Cer 19:1;O2/16:0

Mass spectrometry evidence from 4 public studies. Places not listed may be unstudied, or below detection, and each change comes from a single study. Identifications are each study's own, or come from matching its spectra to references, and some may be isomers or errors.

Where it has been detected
  skeletal muscle (Danio rerio)	1 study
  blood plasma (Homo sapiens)	1 study
  HT-1080 cells (Homo sapiens)	1 study
  heart (Mus musculus)	1 study
  blood plasma (Mus musculus)	1 study